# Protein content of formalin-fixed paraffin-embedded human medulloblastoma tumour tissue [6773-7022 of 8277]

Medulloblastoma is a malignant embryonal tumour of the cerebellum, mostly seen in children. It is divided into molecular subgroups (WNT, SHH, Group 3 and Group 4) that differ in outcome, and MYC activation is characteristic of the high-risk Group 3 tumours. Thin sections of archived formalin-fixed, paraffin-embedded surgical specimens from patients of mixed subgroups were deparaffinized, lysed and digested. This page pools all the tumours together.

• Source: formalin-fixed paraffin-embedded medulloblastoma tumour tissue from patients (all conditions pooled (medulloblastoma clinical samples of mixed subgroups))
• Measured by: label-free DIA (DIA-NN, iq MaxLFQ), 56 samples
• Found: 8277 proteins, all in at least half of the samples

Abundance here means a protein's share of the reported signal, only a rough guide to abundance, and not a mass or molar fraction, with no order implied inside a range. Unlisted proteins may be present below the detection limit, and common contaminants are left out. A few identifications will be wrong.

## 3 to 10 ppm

| Gene | Name |
| --- | --- |
| ABTB2 | Ankyrin repeat and BTB/POZ domain-containing protein 2 |
| ACBD7 | Acyl-CoA-binding domain-containing protein 7 |
| ACSBG1 | Long-chain-fatty-acid--CoA ligase ACSBG1 |
| ADA | Adenosine deaminase |
| ADAM22 | Disintegrin and metalloproteinase domain-containing protein 22 |
| ADCY1 | Adenylate cyclase type 1 |
| ADCY8 | Adenylate cyclase type 8 |
| ADGRA3 | Adhesion G protein-coupled receptor A3 |
| ADGRB1 | Adhesion G protein-coupled receptor B1 |
| ADIRF | Adipogenesis regulatory factor |
| AGGF1 | Angiogenic factor with G patch and FHA domains 1 |
| AKR7A3 | Aldo-keto reductase family 7 member A3 |
| ALDH1A3 | Retinaldehyde dehydrogenase 3 |
| AMT | Aminomethyltransferase, mitochondrial |
| ANKRD11 | Ankyrin repeat domain-containing protein 11 |
| ANKRD12 | Ankyrin repeat domain-containing protein 12 |
| ANKRD46 | Ankyrin repeat domain-containing protein 46 |
| ANKS1B | Ankyrin repeat and sterile alpha motif domain-containing protein 1B |
| APC2 | Adenomatous polyposis coli protein 2 |
| ARHGAP45 | Rho GTPase-activating protein 45 |
| ARHGEF37 | Rho guanine nucleotide exchange factor 37 |
| ARID4B | AT-rich interactive domain-containing protein 4B |
| ARMC5 | Armadillo repeat-containing protein 5 |
| ASB3 | Ankyrin repeat and SOCS box protein 3 |
| ATG12 | Ubiquitin-like protein ATG12 |
| ATP6V0A2 | V-type proton ATPase 116 kDa subunit a 2 |
| BBOX1 | Gamma-butyrobetaine dioxygenase |
| BCAP29 | B-cell receptor-associated protein 29 |
| BCLAF3 | BCLAF1 and THRAP3 family member 3 |
| BLTP3B | Bridge-like lipid transfer protein family member 3B |
| BMP2K | BMP-2-inducible protein kinase |
| BNIP3L | BCL2/adenovirus E1B 19 kDa protein-interacting protein 3-like |
| BPI | Bactericidal permeability-increasing protein |
| BTBD2 | BTB/POZ domain-containing protein 2 |
| C18orf21 | UPF0711 protein C18orf21 |
| C5orf22 | UPF0489 protein C5orf22 |
| CABLES2 | CDK5 and ABL1 enzyme substrate 2 |
| CACNA1A | Voltage-dependent P/Q-type calcium channel subunit alpha-1A |
| CACTIN | Splicing factor Cactin |
| CAMKV | CaM kinase-like vesicle-associated protein |
| CBLN1 | Cerebellin-1 |
| CCDC91 | Coiled-coil domain-containing protein 91 |
| CCNC | Cyclin-C |
| CCNH | Cyclin-H |
| CCNL1 | Cyclin-L1 |
| CDCA8 | Borealin |
| CDKN1C | Cyclin-dependent kinase inhibitor 1C |
| CEMIP | Cell migration-inducing and hyaluronan-binding protein |
| CEP57 | Centrosomal protein of 57 kDa |
| CFAP97 | Cilia- and flagella-associated protein 97 |
| CHAF1A | Chromatin assembly factor 1 subunit A |
| CHD9 | Chromodomain-helicase-DNA-binding protein 9 |
| CMTR2 | Cap-specific mRNA (nucleoside-2'-O-)-methyltransferase 2 |
| CNTN4 | Contactin-4 |
| COQ10A | Coenzyme Q-binding protein COQ10 homolog A, mitochondrial |
| CPN1 | Carboxypeptidase N catalytic chain |
| CRPPA | D-ribitol-5-phosphate cytidylyltransferase |
| CRYM | Ketimine reductase mu-crystallin |
| CYB5R2 | NADH-cytochrome b5 reductase 2 |
| CYB5R4 | Cytochrome b5 reductase 4 |
| DAB2 | Disabled homolog 2 |
| DCAF10 | DDB1- and CUL4-associated factor 10 |
| DEF8 | Differentially expressed in FDCP 8 homolog |
| DEPTOR | DEP domain-containing mTOR-interacting protein |
| DIAPH2 | Protein diaphanous homolog 2 |
| DMTF1 | Cyclin-D-binding Myb-like transcription factor 1 |
| DNAJC21 | DnaJ homolog subfamily C member 21 |
| DOCK10 | Dedicator of cytokinesis protein 10 |
| DPCD | Protein DPCD |
| DROSHA | Ribonuclease 3 |
| DSTYK | Dual serine/threonine and tyrosine protein kinase |
| EAPP | E2F-associated phosphoprotein |
| ECHDC2 | Enoyl-CoA hydratase domain-containing protein 2, mitochondrial |
| ELAPOR2 | Endosome/lysosome-associated apoptosis and autophagy regulator family member 2 |
| ENC1 | Ectoderm-neural cortex protein 1 |
| EOLA1/EOLA2 | Protein EOLA1 |
| EPHB6 | Ephrin type-B receptor 6 |
| ERF | ETS domain-containing transcription factor ERF |
| FAM110A | Protein FAM110A |
| FAM222B | Protein FAM222B |
| FAM76B | Protein FAM76B |
| FAP | Prolyl endopeptidase FAP |
| FAR1 | Fatty acyl-CoA reductase 1 |
| FBLN7 | Fibulin-7 |
| FBN2 | Fibrillin-2 |
| FETUB | Fetuin-B |
| FLYWCH1 | FLYWCH-type zinc finger-containing protein 1 |
| FOXJ2 | Forkhead box protein J2 |
| FOXP1 | Forkhead box protein P1 |
| GALNT17 | Polypeptide N-acetylgalactosaminyltransferase 17 |
| GBP2 | Guanylate-binding protein 2 |
| GCSH | Glycine cleavage system H protein, mitochondrial |
| GOLPH3 | Golgi phosphoprotein 3 |
| GPR107 | Protein GPR107 |
| GTPBP2 | GTP-binding protein 2 |
| HAUS1 | HAUS augmin-like complex subunit 1 |
| HBZ | Hemoglobin subunit zeta |
| HEXD | Hexosaminidase D |
| HIVEP3 | Transcription factor HIVEP3 |
| HSPB2 | Heat shock protein beta-2 |
| IFI16 | Gamma-interferon-inducible protein 16 |
| IFIT1 | Antiviral innate immune response effector IFIT1 |
| IFT81 | Intraflagellar transport protein 81 homolog |
| IGHD | Immunoglobulin heavy constant delta |
| IGLL5/IGLC1 | Immunoglobulin lambda-like polypeptide 5 |
| IGSF11 | Immunoglobulin superfamily member 11 |
| INO80B | INO80 complex subunit B |
| IQSEC2 | IQ motif and SEC7 domain-containing protein 2 |
| IRAK1 | Interleukin-1 receptor-associated kinase 1 |
| ISCU | Iron-sulfur cluster assembly enzyme ISCU |
| JMJD1C | Probable JmjC domain-containing histone demethylation protein 2C |
| KBTBD7 | Kelch repeat and BTB domain-containing protein 7 |
| KCTD8 | BTB/POZ domain-containing protein KCTD8 |
| KIF16B | Kinesin-like protein KIF16B |
| KLHL11 | Kelch-like protein 11 |
| LARP4 | La-related protein 4 |
| LARP6 | La-related protein 6 |
| LIMD1 | LIM domain-containing protein 1 |
| LIMK2 | LIM domain kinase 2 |
| LPIN1 | Phosphatidate phosphatase LPIN1 |
| LRATD2 | Protein LRATD2 |
| LSM11 | U7 snRNA-associated Sm-like protein LSm11 |
| MACROD2 | ADP-ribose glycohydrolase MACROD2 |
| MALSU1 | Mitochondrial assembly of ribosomal large subunit protein 1 |
| MAMDC2 | MAM domain-containing protein 2 |
| MAP3K20 | Mitogen-activated protein kinase kinase kinase 20 |
| MAPK11 | Mitogen-activated protein kinase 11 |
| MDM1 | Nuclear protein MDM1 |
| MED22 | Mediator of RNA polymerase II transcription subunit 22 |
| MIER1 | Mesoderm induction early response protein 1 |
| MKRN3 | E3 ubiquitin-protein ligase makorin-3 |
| MORN4 | MORN repeat-containing protein 4 |
| MSMO1 | Methylsterol monooxygenase 1 |
| MTCL1 | Microtubule cross-linking factor 1 |
| MTPAP | Poly(A) RNA polymerase, mitochondrial |
| MTRES1 | Mitochondrial transcription rescue factor 1 |
| MYT1L | Myelin transcription factor 1-like protein |
| NAAA | N-acylethanolamine-hydrolyzing acid amidase |
| NADK | NAD kinase |
| NAP1L5 | Nucleosome assembly protein 1-like 5 |
| NBR1 | Next to BRCA1 gene 1 protein |
| NCKAP1L | Nck-associated protein 1-like |
| NDUFA4L2 | NADH dehydrogenase [ubiquinone] 1 alpha subcomplex subunit 4-like 2 |
| NDUFB6 | NADH dehydrogenase [ubiquinone] 1 beta subcomplex subunit 6 |
| NEUROD1 | Neurogenic differentiation factor 1 |
| NFX1 | Transcriptional repressor NF-X1 |
| NSD1 | Histone-lysine N-methyltransferase, H3 lysine-36 specific |
| NSMCE2 | E3 SUMO-protein ligase NSE2 |
| OBI1 | ORC ubiquitin ligase 1 |
| PCGF3 | Polycomb group RING finger protein 3 |
| PEX3 | Peroxisomal biogenesis factor 3 |
| PFKFB3 | 6-phosphofructo-2-kinase/fructose-2,6-bisphosphatase 3 |
| PHACTR1 | Phosphatase and actin regulator 1 |
| PHF21B | PHD finger protein 21B |
| PHKG1 | Phosphorylase b kinase gamma catalytic chain, skeletal muscle/heart isoform |
| PIGU | GPI-anchor transamidase component PIGU |
| PIPOX | Peroxisomal sarcosine oxidase |
| PJA1 | E3 ubiquitin-protein ligase Praja-1 |
| PNMA8A | Paraneoplastic antigen-like protein 8A |
| PODN | Podocan |
| POLR2M | DNA-directed RNA polymerase II subunit GRINL1A |
| PPIP5K1 | Inositol hexakisphosphate and diphosphoinositol-pentakisphosphate kinase 1 |
| PPT2 | Lysosomal thioesterase PPT2 |
| PPTC7 | Protein phosphatase PTC7 homolog |
| PRIM2 | DNA primase large subunit |
| PRMT3 | Protein arginine N-methyltransferase 3 |
| PRORP | Mitochondrial ribonuclease P catalytic subunit |
| PSD2 | PH and SEC7 domain-containing protein 2 |
| PTP4A3 | Protein tyrosine phosphatase type IVA 3 |
| PUDP | Pseudouridine-5'-phosphatase |
| PWWP3A | PWWP domain-containing DNA repair factor 3A |
| PXDC1 | PX domain-containing protein 1 |
| PYGO2 | Pygopus homolog 2 |
| RAD17 | Cell cycle checkpoint protein RAD17 |
| RALGPS2 | Ras-specific guanine nucleotide-releasing factor RalGPS2 |
| RASGRP2 | RAS guanyl-releasing protein 2 |
| RAVER2 | Ribonucleoprotein PTB-binding 2 |
| RBX1 | E3 ubiquitin-protein ligase RBX1 |
| RECK | Reversion-inducing cysteine-rich protein with Kazal motifs |
| REXO4 | RNA exonuclease 4 |
| RGS20 | Regulator of G-protein signaling 20 |
| RNF170 | E3 ubiquitin-protein ligase RNF170 |
| SAMD14 | Sterile alpha motif domain-containing protein 14 |
| SARAF | Store-operated calcium entry-associated regulatory factor |
| SCGN | Secretagogin |
| SCNM1 | Sodium channel modifier 1 |
| SELENOS | Selenoprotein S |
| SEMA7A | Semaphorin-7A |
| SERPINA7 | Thyroxine-binding globulin |
| SFXN4 | Sideroflexin-4 |
| SH2D3C | SH2 domain-containing protein 3C |
| SHB | SH2 domain-containing adapter protein B |
| SIPA1L1 | Signal-induced proliferation-associated 1-like protein 1 |
| SLC1A2 | Excitatory amino acid transporter 2 |
| SLC25A52/SLC25A51 | Mitochondrial nicotinamide adenine dinucleotide transporter SLC25A52 |
| SLX4 | Structure-specific endonuclease subunit SLX4 |
| SNAP47 | Synaptosomal-associated protein 47 |
| SNX13 | Sorting nexin-13 |
| SPAG7 | Sperm-associated antigen 7 |
| SPRY4 | Protein sprouty homolog 4 |
| STBD1 | Starch-binding domain-containing protein 1 |
| STON1 | Stonin-1 |
| STON2 | Stonin-2 |
| STS | Steryl-sulfatase |
| SZRD1 | SUZ RNA-binding domain-containing |
| TADA2A | Transcriptional adapter 2-alpha |
| TAF1C | TATA box-binding protein-associated factor RNA polymerase I subunit C |
| TCF3 | Transcription factor E2-alpha |
| TDRKH | Tudor and KH domain-containing protein |
| TEFM | Transcription elongation factor, mitochondrial |
| TENT2 | Poly(A) RNA polymerase GLD2 |
| TFE3 | Transcription factor E3 |
| TGOLN2 | Trans-Golgi network integral membrane protein 2 |
| TIGD2 | Tigger transposable element-derived protein 2 |
| TM9SF1 | Transmembrane 9 superfamily member 1 |
| TMED3 | Transmembrane emp24 domain-containing protein 3 |
| TMEM106B | Transmembrane protein 106B |
| TMEM167A | Protein kish-A |
| TOR3A | Torsin-3A |
| TRIM58 | E3 ubiquitin-protein ligase TRIM58 |
| TRMT11 | tRNA (guanine(10)-N(2))-methyltransferase TRMT11 |
| TRY1 |  |
| UBE2G1 | Ubiquitin-conjugating enzyme E2 G1 |
| UBN2 | Ubinuclein-2 |
| UBR2 | E3 ubiquitin-protein ligase UBR2 |
| UBXN2B | UBX domain-containing protein 2B |
| USP30 | Ubiquitin carboxyl-terminal hydrolase 30 |
| USP36 | Ubiquitin carboxyl-terminal hydrolase 36 |
| USP42 | Ubiquitin carboxyl-terminal hydrolase 42 |
| USP6NL | USP6 N-terminal-like protein |
| UTP11 | Probable U3 small nucleolar RNA-associated protein 11 |
| VAMP5 | Vesicle-associated membrane protein 5 |
| VAV1 | Proto-oncogene vav |
| VPS9D1 | VPS9 domain-containing protein 1 |
| WARS2 | Tryptophan--tRNA ligase, mitochondrial |
| WAS | Actin nucleation-promoting factor WAS |
| YJU2B | Probable splicing factor YJU2B |
| ZCCHC17 | Zinc finger CCHC domain-containing protein 17 |
| ZMIZ2 | Zinc finger MIZ domain-containing protein 2 |
| ZNF136 | Zinc finger protein 136 |
| ZNF250 | Zinc finger protein 250 |
| ZNF317 | Zinc finger protein 317 |
| ZNF616 | Zinc finger protein 616 |
| ZNF660 | Zinc finger protein 660 |
| ZNF691 | Zinc finger protein 691 |
| ZNF791 | Zinc finger protein 791 |
| ZNF93 | Zinc finger protein 93 |
| ZNFX1 | NFX1-type zinc finger-containing protein 1 |
| ZSCAN26 | Zinc finger and SCAN domain-containing protein 26 |
| ZZZ3 | ZZ-type zinc finger-containing protein 3 |